Appbp2 (Amyloid protein-binding protein 2), Rattus norvegicus

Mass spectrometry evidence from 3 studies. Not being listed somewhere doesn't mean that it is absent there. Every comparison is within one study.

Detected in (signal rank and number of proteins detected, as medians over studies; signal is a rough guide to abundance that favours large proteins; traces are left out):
INS-1E cells	#6000 of 10000 (1 study)

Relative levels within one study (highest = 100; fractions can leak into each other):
fractions of INS-1E cells: cytoplasm 100, whole 35, nucleus 15, membranes 10

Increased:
iE-DAP with CDX vs iE-DAP alone, in rat alveolar macrophage NR8383 cells: 1.8x (n=4)

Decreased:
Torin1 vs untreated, wild type, in rat RCS chondrosarcoma cells: 1.8x (n=4)

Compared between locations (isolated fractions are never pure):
cytoplasm vs total lysate, in Rattus norvegicus INS-1E cells: 2.3x higher (n=3)